**Protein content of the post-nuclear supernatant of Hansenula polymorpha cells (1 to 383 of 767)**

Hansenula polymorpha (Ogataea parapolymorpha) is a methylotrophic yeast whose peroxisomes can proliferate strongly and hold the first enzymes of methanol metabolism. The post-nuclear supernatant is the cell homogenate after nuclei and unbroken cells have been spun out. It contains cytosol together with peroxisomes, mitochondria and other membranes, and served as the starting material for purifying peroxisomal membranes.

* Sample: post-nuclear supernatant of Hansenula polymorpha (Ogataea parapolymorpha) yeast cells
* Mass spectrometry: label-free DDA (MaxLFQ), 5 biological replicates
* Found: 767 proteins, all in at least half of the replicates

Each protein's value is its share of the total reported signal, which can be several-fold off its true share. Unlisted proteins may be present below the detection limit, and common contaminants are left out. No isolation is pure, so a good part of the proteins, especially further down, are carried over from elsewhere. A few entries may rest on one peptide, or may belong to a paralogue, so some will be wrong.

rank	gene	description	abundance (%)
1	HPODL_03886	Alcohol oxidase	49
2	HPODL_04602	Dihydroxyacetone synthase	7.3
3	HPODL_04626	Catalase	4.1
4	HPODL_00293	Potassium-activated aldehyde dehydrogenase, mitochondrial	2.4
5	HPODL_02577	ATP1, ATP synthase subunit alpha	1.6
6	HPODL_01806	ATP2, ATP synthase subunit beta	1.5
7	HPODL_00378	Mitochondrial outer membrane protein porin	1.3
8	HPODL_03145	Formate dehydrogenase	1.2
9	HPODL_03666	Alcohol dehydrogenase 2	1.1
10	HPODL_01819	Aspartate aminotransferase	0.97
11	HPODL_00974	Elongation factor 1-alpha	0.92
12	HPODL_02554	S-(hydroxymethyl)glutathione dehydrogenase	0.84
13	HPODL_03404	Putative peroxiredoxin-B	0.82
14	HPODL_00710	Malate dehydrogenase	0.72
15	GPD	Glyceraldehyde-3-phosphate dehydrogenase	0.63
16	HPODL_02545	ADP,ATP carrier protein	0.55
17	HPODL_04241	Peroxisomal membrane protein PEX11	0.53
18	HPODL_02007	Transaldolase	0.48
19	HPODL_00855	5-methyltetrahydropteroyltriglutamate--homocysteine S-methyltransferase	0.44
20	HPODL_02341	Malate dehydrogenase	0.42
21	HPODL_02008	Transaldolase	0.42
22	HPODL_03669	Fructose-bisphosphate aldolase	0.42
23	HPODL_03254	Heat shock protein 60, mitochondrial	0.41
24	ACT	Actin	0.4
25	HPODL_03187	Triosephosphate isomerase	0.4
26	HPODL_02713	Acetyl-coenzyme A synthetase	0.37
27	HPODL_01825	ATP-dependent molecular chaperone HSC82	0.35
28	HPODL_03324	S-formylglutathione hydrolase	0.33
29	HPODL_01039	Dihydroxyacetone kinase	0.32
30	HPODL_02844	Aspartate aminotransferase	0.29
31	HPODL_04582	Phosphopyruvate hydratase	0.26
32	HPODL_04829	Phosphoglycerate kinase	0.25
33	HPODL_02499	Elongation factor 2	0.25
34	HPODL_01106	Heat shock protein SSC1, mitochondrial	0.23
35	HPODL_02085	6-phosphogluconate dehydrogenase, decarboxylating	0.22
36	HPODL_02026	Aconitate hydratase, mitochondrial	0.21
37	HPODL_03487	Plasma membrane ATPase	0.19
38	HPODL_03803	Pyruvate carboxylase	0.19
39	HPODL_03957	Ubiquinol cytochrome-c reductase core protein 2	0.19
40	HPODL_04627	Inositol-3-phosphate synthase	0.18
41	HPODL_02450	Heat shock protein 70 1	0.18
42	HPODL_02202	Heat shock protein SSB1	0.17
43	HPODL_02878	Mitochondrial peroxiredoxin PRX1	0.17
44	HPODL_02193	Heat shock protein 70 2	0.17
45	HPODL_02003	Dihydrolipoyl dehydrogenase	0.16
46	HPODL_05036	Uncharacterized protein	0.16
47	HPODL_02877	Acetohydroxy-acid reductoisomerase	0.16
48	HPODL_01497	Guanine nucleotide-binding protein subunit beta-like protein	0.16
49	HPODL_03482	60S ribosomal protein L4-B	0.16
50	HPODL_04992	Fatty acid synthase subunit beta, Fas1	0.16
51	HPODL_04359	Citrate synthase	0.15
52	HPODL_01265	40S ribosomal protein S4	0.15
53	HPODL_03677	ATP-dependent RNA helicase eIF4A	0.15
54	HPODL_02909	Long chain fatty acyl-CoA synthetase	0.15
55	HPODL_02923	40S ribosomal protein S3	0.14
56	HPODL_02927	Adenosylhomocysteinase	0.14
57	HPODL_03061	Threonine dehydrogenase/Zn-dependent dehydrogenase-like protein	0.13
58	RPS0	40S ribosomal protein S0	0.13
59	RPS1	40S ribosomal protein S1	0.13
60	HPODL_00042	60S ribosomal protein L7	0.13
61	HPODL_00273	Nucleoside diphosphate kinase	0.13
62	HPODL_02817	Protein BMH2	0.13
63	HPODL_04944	60S ribosomal protein L3	0.12
64	HPODL_00414	S-adenosylmethionine synthase	0.12
65	HPODL_02343	Mitochondrial phosphate carrier protein	0.12
66	HPODL_01370	NADPH-dependent D-xylose reductase	0.11
67	HPODL_04404	Transketolase	0.11
68	HPODL_04783	2-isopropylmalate synthase	0.11
69	HPODL_01524	60S ribosomal protein L9-B	0.11
70	HPODL_03372	Core subunit of the ubiquinol-cytochrome c reductase complex (Bc1 complex)	0.11
71	HPODL_01051	40S ribosomal protein S11-A	0.11
72	HPODL_00669	ATP3, ATP synthase subunit gamma	0.1
73	HPODL_05275	Protein GCY	0.1
74	HPODL_01256	Glucose-6-phosphate isomerase	0.1
75	HPODL_03495	Biotin carboxylase	0.1
76	HPODL_04019	Fatty acid synthase subunit alpha, Fas2	0.1
77	HPODL_02543	40S ribosomal protein S7	0.1
78	HPODL_02119	40S ribosomal protein S18-A	0.099
79	HPODL_01332	Phosphoglycerate mutase	0.099
80	HPODL_04370	60S ribosomal protein L12-A	0.097
81	HPODL_00252	40S ribosomal protein S5	0.096
82	HPODL_04292	60S ribosomal protein L13	0.096
83	HPODL_05028	40S ribosomal protein S2	0.096
84	HPODL_02286	60S ribosomal protein L8	0.095
85	HPODL_03527	Isocitrate dehydrogenase	0.095
86	HPODL_03970	Heat shock protein Hsp88	0.095
87	HPODL_00752	60S ribosomal protein L2	0.094
88	HPODL_02040	Succinate--CoA ligase	0.093
89	HPODL_04375	Pyruvate decarboxylase	0.09
90	HPODL_03855	40S ribosomal protein S8	0.089
91	HPODL_00846	60S ribosomal protein L5	0.088
92	HPODL_00451	Elongation factor Tu	0.087
93	HPODL_02805	40S ribosomal protein S9-B	0.086
94	HPODL_01325	Histone H4	0.085
95	HPODL_02153	2-oxoglutarate dehydrogenase, mitochondrial	0.084
96	HPODL_00074	60S acidic ribosomal protein P0	0.084
97	HPODL_02801	ATP4, ATP synthase subunit 4, mitochondrial	0.083
98	HPODL_02219	Sphingolipid long chain base-responsive protein LSP1	0.083
99	HPODL_02419	Succinate dehydrogenase [ubiquinone] flavoprotein subunit, mitochondrial	0.081
100	HPODL_04096	Polyadenylate-binding protein	0.081
101	HPODL_01422	Pyruvate dehydrogenase E1 component subunit beta	0.078
102	HPODL_02110	40S ribosomal protein S17-B	0.078
103	HPODL_02867	Carbamoyl-phosphate synthase arginine-specific large chain	0.077
104	HPODL_01147	Mitochondrial 2-oxodicarboxylate carrier 2	0.077
105	HPODL_01434	Uncharacterized protein	0.075
106	HPODL_03428	Isocitrate dehydrogenase	0.075
107	HPODL_02367	Ubiquitin-40S ribosomal protein S27a	0.075
108	HPODL_02512	60S ribosomal protein L20	0.074
109	HPODL_02621	Pyrophosphate phospho-hydrolase	0.073
110	HPODL_04291	40S ribosomal protein S16	0.072
111	HPODL_00310	40S ribosomal protein S20	0.072
112	HPODL_00637	Peptidyl-prolyl cis-trans isomerase	0.071
113	HPODL_04616	Saccharopine dehydrogenase	0.071
114	HPODL_01412	Superoxide dismutase	0.071
115	HPODL_05098	Succinate--CoA ligase	0.069
116	HPODL_00627	60S ribosomal protein L6	0.068
117	HPODL_03446	Mitochondrial amino acid transporter	0.068
118	HPODL_01696	Isocitrate dehydrogenase	0.067
119	HPODL_02442	3-isopropylmalate dehydratase	0.066
120	HPODL_04692	Sphingolipid long chain base-responsive protein PIL1	0.066
121	HPODL_01852	60S ribosomal protein L14	0.066
122	HPODL_02976	Elongation factor 3	0.065
123	HPODL_00436	Pyruvate dehydrogenase E1 component subunit alpha	0.064
124	HPODL_01435	Ribosomal protein L15	0.063
125	HPODL_01191	40S ribosomal protein S14-B	0.061
126	HPODL_02504	Cell division control protein 48	0.061
127	HPODL_04663	60S ribosomal protein L18-A	0.06
128	HPODL_02989	Peroxisomal-coenzyme A synthetase	0.059
129	HPODL_03277	Citrulline--aspartate ligase	0.058
130	HPODL_04814	Thioredoxin reductase	0.058
131	HPODL_03932	60S ribosomal protein L28	0.057
132	HPODL_02705	Ribosomal protein	0.055
133	HPODL_04851	Homoisocitrate dehydrogenase, mitochondrial	0.055
134	HPODL_01791	Amine oxidase	0.055
135	HPODL_01192	40S ribosomal protein S22	0.055
136	HPODL_03634	HotDog ACOT-type domain-containing protein	0.055
137	HPODL_03991	60S ribosomal protein L27	0.054
138	HPODL_00492	40S ribosomal protein S6	0.054
139	HPODL_00353	Histone H2B	0.053
140	HPODL_02942	Branched-chain-amino-acid aminotransferase	0.052
141	HPODL_00785	40S ribosomal protein S13	0.051
142	HPODL_04632	40S ribosomal protein S24	0.051
143	HPODL_04777	ADP-ribosylation factor 1	0.05
144	HPODL_02632	Mitochondrial outer membrane protein OM45	0.05
145	HPODL_00581	Glycerol-3-phosphate dehydrogenase	0.05
146	HPODL_01088	Acetyl-CoA acetyltransferase IA	0.049
147	HPODL_01231	NADH-cytochrome b5 reductase	0.049
148	HPODL_03354	Peroxidase	0.049
149	HPODL_03532	Vacuolar aspartic protease	0.049
150	HPODL_01560	60S ribosomal protein L17-B	0.047
151	HPODL_01436	5-aminoimidazole-4-carboxamide ribonucleotide formyltransferase	0.047
152	HPODL_00277	60S ribosomal protein L10	0.047
153	HPODL_01606	Aminopeptidase	0.047
154	HPODL_04289	Alanine--glyoxylate aminotransferase	0.047
155	HPODL_03321	Fructose-bisphosphatase	0.046
156	HPODL_00048	Cytochrome b2, mitochondrial	0.045
157	HPODL_05126	60S ribosomal protein L35	0.045
158	HPODL_00724	Fumarate hydratase	0.044
159	HPODL_00672	Seryl-tRNA synthetase	0.044
160	HPODL_03689	NADH-ubiquinone oxidoreductase subunit, mitochondrial	0.044
161	HPODL_03273	H(+)-transporting two-sector ATPase	0.044
162	HPODL_02546	60S ribosomal protein L16-B	0.043
163	HPODL_03867	NAD-specific glutamate dehydrogenase	0.043
164	HPODL_01297	NADH-ubiquinone oxidoreductase subunit, mitochondrial	0.043
165	HPODL_04186	40S ribosomal protein S10	0.042
166	HPODL_00256	Mitochondrial external NADH dehydrogenase, a type II NAD(P)H:quinone oxidoreductase	0.042
167	HPODL_00829	Clathrin heavy chain	0.041
168	HPODL_04290	Serine hydroxymethyltransferase	0.041
169	HPODL_04372	ATP5, ATP synthase subunit 5, mitochondrial	0.041
170	HPODL_04801	Prohibitin	0.04
171	HPODL_00531	Elongation factor 1-gamma 1	0.04
172	HPODL_02541	D-ribose-5-phosphate ketol-isomerase	0.039
173	HPODL_02149	Trans-2-enoyl-CoA reductase, mitochondrial	0.039
174	HPODL_00596	60S ribosomal protein L31	0.039
175	HPODL_00527	Peroxiredoxin TSA1	0.038
176	HPODL_03624	Acetylglutamate kinase	0.037
177	HPODL_02650	Glutamine synthetase	0.037
178	ALA1	Alanine--tRNA ligase	0.037
179	HPODL_00613	Glutamate synthase	0.037
180	HPODL_05346	60S ribosomal protein L21-B	0.037
181	HPODL_03725	Ribosomal protein L19	0.037
182	HPODL_02919	Vacuolar proton pump subunit B	0.037
183	HPODL_02592	ATP phosphoribosyltransferase	0.036
184	HPODL_02574	Homoserine dehydrogenase	0.035
185	HPODL_04341	60S ribosomal protein L11	0.035
186	HPODL_01655	60S ribosomal protein L26-B	0.035
187	HPODL_02096	Subunit Va of cytochrome c oxidase	0.035
188	HPODL_04842	Elongation factor 1-beta	0.035
189	HPODL_01324	Histone H3	0.035
190	HPODL_02458	Superoxide dismutase	0.034
191	HPODL_02779	GTP-binding nuclear protein	0.034
192	HPODL_01073	Eukaryotic translation initiation factor 5A	0.034
193	HPODL_05146	40S ribosomal protein S12	0.034
194	HPODL_04662	40S ribosomal protein S19-A	0.033
195	HPODL_00072	Translationally-controlled tumor protein homolog	0.032
196	HPODL_02610	Cytochrome c1, heme protein, mitochondrial	0.032
197	HPODL_00159	Sorbose reductase SOU1	0.032
198	HPODL_01177	Glutathione reductase	0.031
199	HPODL_02102	Single-stranded DNA-binding protein	0.031
200	HPODL_03222	60S ribosomal protein L30	0.03
201	HPODL_05079	Aspartate--tRNA ligase	0.03
202	HPODL_02637	Diadenosine tetraphosphate synthetase	0.03
203	HPODL_03913	3Beta_HSD domain-containing protein	0.03
204	HPODL_03223	60S ribosomal protein L24	0.03
205	HPODL_02770	Cys-Gly metallodipeptidase DUG1	0.03
206	HPODL_02340	60S ribosomal protein L25	0.03
207	HPODL_01963	Acetyltransferase component of pyruvate dehydrogenase complex	0.03
208	cox2	Cytochrome c oxidase subunit 2	0.03
209	HPODL_03940	Glutathione peroxidase	0.029
210	HPODL_03799	40S ribosomal protein S25	0.029
211	HPODL_01722	Leucyl-tRNA synthetase	0.029
212	HPODL_03653	Cytochrome b-c1 complex subunit 7	0.029
213	HPODL_01516	Aromatic/aminoadipate aminotransferase 1	0.028
214	HPODL_02907	Mitochondrial import receptor subunit TOM70	0.028
215	HPODL_02740	Cytochrome b-c1 complex subunit Rieske, mitochondrial	0.028
216	HPODL_01485	Thioredoxin	0.028
217	HPODL_04126	Phosphotransferase, Glk1	0.028
218	HPODL_00236	40S ribosomal protein S23	0.028
219	HPODL_00354	Histone H2A	0.028
220	HPODL_05000	ATP-dependent RNA helicase SUB2	0.027
221	HPODL_03864	Glucose-6-phosphate 1-dehydrogenase	0.027
222	ADK1	Adenylate kinase	0.026
223	HPODL_00206	Sorbitol utilization protein SOU1	0.026
224	HPODL_00057	Aspartate carbamoyltransferase	0.026
225	HPODL_00988	Diacetyl reductase [(R)-acetoin forming]	0.026
226	HPODL_04625	NADH dehydrogenase [ubiquinone] flavoprotein 1, mitochondrial	0.026
227	HPODL_04155	Monomeric glyoxalase I	0.026
228	HPODL_03469	MICOS complex subunit MIC60	0.026
229	HPODL_00111	Saccharopine dehydrogenase	0.025
230	HPODL_02299	UTP--glucose-1-phosphate uridylyltransferase	0.025
231	HPODL_03269	Heat shock protein 78, mitochondrial	0.025
232	HPODL_02108	Aminopeptidase	0.024
233	HPODL_02771	Asparagine synthase (glutamine-hydrolyzing)	0.024
234	HPODL_00790	60S ribosomal protein L32	0.024
235	HPODL_01448	Non-specific polyamine oxidase	0.024
236	W1QJK0	Cysteine desulfurase	0.024
237	HPODL_04788	Alpha-NAC	0.024
238	HPODL_04635	Ornithine transcarbamylase	0.024
239	HPODL_00242	V-type proton ATPase subunit E	0.023
240	PIM1	Lon protease homolog, mitochondrial	0.023
241	HPODL_02723	ATP7, ATP synthase subunit d, mitochondrial	0.023
242	HPODL_04794	Isoleucyl-tRNA synthetase	0.023
243	HPODL_02853	Tubulin beta chain	0.023
244	HPODL_02082	DAO domain-containing protein	0.023
245	HPODL_00941	Peroxisomal membrane protein PMP47B	0.023
246	HPODL_03393	NADH-ubiquinone oxidoreductase subunit, mitochondrial	0.022
247	HPODL_04654	Prohibitin	0.022
248	HPODL_04435	60S ribosomal protein L33	0.022
249	HPODL_02529	Carboxypeptidase Y inhibitor, function requires acetylation by the NatB N-terminal acetyltransferase	0.022
250	HPODL_04158	GTP-binding protein RHO1	0.022
251	HPODL_05185	Fimbrin	0.022
252	OLA1	Obg-like ATPase 1	0.022
253	HPODL_01535	Valyl-tRNA synthetase	0.022
254	HPODL_02954	Threonine synthase	0.022
255	HPODL_02936	sphingolipid C(9)-methyltransferase	0.022
256	HPODL_03710	40S ribosomal protein S15	0.021
257	HPODL_01021	40S ribosomal protein S27-B	0.021
258	HPODL_03364	60S ribosomal protein L23-A	0.021
259	HPODL_02001	Endoplasmic reticulum chaperone BiP	0.021
260	HPODL_00038	60S ribosomal protein L36	0.021
261	HPODL_02027	Heat shock protein	0.021
262	HPODL_03366	High-affinity glucose transporter SNF3	0.02
263	HPODL_00834	Serine hydroxymethyltransferase	0.02
264	HPODL_03685	Nitrogen catabolite repression transcriptional regulator	0.02
265	HPODL_03023	Mitochondrial peroxiredoxin PRX1	0.02
266	HPODL_01115	Glutamate dehydrogenase	0.02
267	HPODL_02452	Oxidoreductase	0.02
268	HPODL_00706	Reticulon-like protein	0.02
269	HPODL_05015	Phosphoglucomutase-2	0.02
270	HPODL_02283	Tryptophan synthase	0.019
271	HPODL_01184	Putative oxidoreductase	0.019
272	HPODL_04943	Carbamoyl-phosphate synthase (glutamine-hydrolyzing)	0.019
273	HPODL_01877	Sterol 24-C-methyltransferase	0.018
274	HPODL_00736	Glutamyl-tRNA synthetase	0.018
275	HPODL_00184	E1 ubiquitin-activating enzyme	0.018
276	HPODL_00547	Asparaginyl-tRNA synthetase	0.018
277	HPODL_02157	Uncharacterized protein	0.017
278	HPODL_02477	Acetolactate synthase	0.017
279	HPODL_02130	3-isopropylmalate dehydrogenase	0.017
280	HPODL_03659	Putative peroxisomal peroxiredoxin	0.017
281	HPODL_02013	Cysteine synthase	0.017
282	HPODL_05105	Putative membrane protein	0.017
283	HPODL_03923	Cerevisin	0.017
284	HPODL_01957	Assimilatory sulfite reductase (NADPH)	0.017
285	HPODL_03253	Threonyl-tRNA synthetase	0.017
286	HPODL_00117	60S ribosomal protein L22	0.017
287	HPODL_01107	DNA replication factor Cdt1 C-terminal domain-containing protein	0.016
288	HPODL_04845	Cytochrome c	0.016
289	HPODL_01444	Adenylosuccinate synthetase	0.016
290	HPODL_00175	SEC14 cytosolic factor	0.016
291	HPODL_02263	Dihydroxy-acid dehydratase, mitochondrial	0.016
292	HPODL_04237	Subunit alpha of assimilatory sulfite reductase	0.016
293	HPODL_03216	3-hydroxyisobutyryl-CoA hydrolase, mitochondrial	0.016
294	HPODL_04677	Lysine--tRNA ligase	0.016
295	HPODL_04621	Phosphomannomutase	0.016
296	HPODL_01510	Mitochondrial import receptor subunit TOM40	0.016
297	HPODL_04234	Succinate dehydrogenase [ubiquinone] iron-sulfur subunit, mitochondrial	0.015
298	HPODL_05293	Proteasome endopeptidase complex	0.015
299	HPODL_00540	PKS_ER domain-containing protein	0.015
300	HPODL_04911	Proliferating cell nuclear antigen	0.015
301	HPODL_00546	Prolyl-tRNA synthetase	0.015
302	HPODL_01058	Carbonic anhydrase	0.015
303	HPODL_02702	Small COPII coat GTPase SAR1	0.015
304	HPODL_03865	Cysteine proteinase 1, mitochondrial	0.015
305	HPODL_01513	Pyruvate kinase	0.014
306	HPODL_01807	CAAX prenyl protease	0.014
307	HPODL_00434	Alpha-mannosidase	0.014
308	HPODL_01575	Calnexin	0.014
309	HPODL_02652	V-type proton ATPase subunit H	0.014
310	HPODL_02628	Formyltetrahydrofolate synthetase	0.014
311	COF1	Cofilin	0.014
312	HPODL_00860	Putative dihydrokaempferol 4-reductase	0.014
313	HPODL_00575	Ribosome-associated complex subunit SSZ1	0.014
314	HPODL_04936	Phosphotransferase Hxk1	0.014
315	HPODL_05091	Arginyl-tRNA synthetase	0.014
316	HPODL_02225	Glucose-6-phosphate 1-epimerase	0.013
317	HPODL_01038	Putative phosphomethylpyrimidine kinase 2	0.013
318	HPODL_03463	Glyoxylate reductase 1	0.013
319	HPODL_03788	Protein disulfide-isomerase	0.013
320	HPODL_02752	Putative reductase 1	0.013
321	HPODL_05029	D-3-phosphoglycerate dehydrogenase	0.013
322	HPODL_03472	Mitochondrial DNA replication protein YHM2	0.013
323	HPODL_05131	T-complex protein 1 subunit gamma	0.013
324	HPODL_00221	Replication protein A subunit	0.013
325	HPODL_04307	Glutamate decarboxylase	0.012
326	HPODL_02054	SGL domain-containing protein	0.012
327	HPODL_04967	Spermidine synthase	0.012
328	HPODL_03878	Stomatin-like protein 2	0.012
329	HPODL_04094	Tyrosine--tRNA ligase	0.012
330	HPODL_02625	D-arabinose dehydrogenase	0.012
331	cox1	Cytochrome c oxidase subunit 1	0.012
332	HPODL_00573	Multifunctional fusion protein	0.012
333	HPODL_03301	Accumulation of dyads protein 2	0.012
334	HPODL_01148	Sorbitol dehydrogenase 2	0.012
335	HPODL_01357	Mitochondrial import inner membrane translocase subunit TIM50	0.012
336	HPODL_04611	Aspartate-semialdehyde dehydrogenase	0.012
337	HPODL_01409	CPS1 Vacuolar carboxypeptidase yscS	0.012
338	HPODL_02763	Vacuolar protein sorting-associated protein 1	0.011
339	HPODL_04308	Putative sugar kinase	0.011
340	HPODL_03012	Proteasome endopeptidase complex	0.011
341	HPODL_02587	Peptidyl-prolyl cis-trans isomerase D	0.011
342	HPODL_01289	Subunit IV of cytochrome c oxidase	0.011
343	HPODL_01634	Succinate dehydrogenase cytochrome B subunit, mitochondrial	0.011
344	HPODL_01736	SAP domain-containing protein	0.011
345	HPODL_01437	1,3-beta-D-glucan-UDP glucosyltransferase	0.011
346	HPODL_00132	Uncharacterized protein	0.011
347	HPODL_02646	60S ribosomal protein L43	0.011
348	HPODL_01130	Myo-inositol transporter	0.011
349	HPODL_02672	Functions in the SND pathway PHO88	0.011
350	HPODL_02231	2-isopropylmalate synthase	0.011
351	HPODL_00119	Phenylalanyl-tRNA synthetase beta subunit	0.011
352	HPODL_04315	Tubulin alpha chain	0.01
353	HPODL_02032	Dihydrolipoyllysine-residue succinyltransferase	0.01
354	HPODL_04896	Arginosuccinase	0.01
355	HPODL_03078	Methionyl-tRNA synthetase	0.01
356	HPODL_04956	NADPH-dependent alpha-keto amide reductase	0.01
357	HPODL_01292	Cytochrome c oxidase subunit	0.01
358	HPODL_02730	Probable electron transfer flavoprotein subunit alpha	0.01
359	HPODL_03481	1,4-alpha-glucan-branching enzyme	0.01
360	HPODL_00619	V-type proton ATPase subunit C	0.01
361	HPODL_03475	Chorismate mutase	0.0099
362	HPODL_00700	Probable electron transfer flavoprotein subunit beta	0.0099
363	HPODL_01336	Acetohydroxy-acid synthase small subunit	0.0099
364	HPODL_01519	Large ribosomal subunit protein eL38	0.0098
365	HPODL_00026	Protein that interacts with mitotic cyclin Clb2p	0.0097
366	HPODL_02503	Hit family protein 1	0.0097
367	HPODL_04270	Peptide hydrolase	0.0096
368	HPODL_02434	Histidine biosynthesis trifunctional protein	0.0096
369	HPODL_03802	Adenylosuccinate lyase	0.0094
370	HPODL_01637	Altered inheritance of mitochondria protein 9, mitochondrial	0.0094
371	HPODL_00340	Putative oxidoreductase	0.0094
372	HPODL_01593	Inosine-5'-monophosphate dehydrogenase	0.0093
373	HPODL_03510	Eukaryotic translation initiation factor 4C	0.0091
374	HPODL_03574	Histone H2A	0.009
375	HPODL_01769	Threonine dehydratase	0.009
376	HPODL_02542	D-ribose-5-phosphate ketol-isomerase	0.009
377	HPODL_02756	Component of the TOM (Translocase of outer membrane) complex	0.009
378	HPODL_02753	Putative aldehyde dehydrogenase-like protein	0.009
379	HPODL_01334	Subunit VI of cytochrome c oxidase	0.0089
380	HPODL_04251	Acetyl-CoA deacylase	0.0089
381	HPODL_04050	Metallo-beta-lactamase domain-containing protein	0.0088
382	HPODL_00964	Mitochondrial respiratory chain complexes assembly protein AFG3	0.0088
383	HPODL_04151	ATPase GET3	0.0088

Alcohol oxidase dominates, and the peroxisomal enzymes dihydroxyacetone synthase and catalase follow it. The cytosolic methanol-dissimilation enzymes S-(hydroxymethyl)glutathione dehydrogenase, S-formylglutathione hydrolase and formate dehydrogenase also rank highly. This profile is typical of cells with massively induced peroxisomes, and mitochondrial ATP synthase subunits and porin are abundant as well.